## Hepatic and glial cell adhesion molecule (HEPACAM) in Macaca mulatta [H9ERB4]

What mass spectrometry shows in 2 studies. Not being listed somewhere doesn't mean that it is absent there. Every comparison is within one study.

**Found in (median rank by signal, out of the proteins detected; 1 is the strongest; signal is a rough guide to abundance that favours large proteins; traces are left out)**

  hypothalamus: #490 of 6100 (1 study)
  hippocampus: #630 of 5800 (1 study)
  primary visual cortex: #310 of 1200 (1 study)
  dorsolateral prefrontal cortex: #300 of 1100 (1 study)
  supramarginal gyrus: #820 of 6200 (1 study)
  superior temporal gyrus: #820 of 6000 (1 study)
  frontal pole: #920 of 6000 (1 study)
  entorhinal cortex: #440 of 1300 (1 study)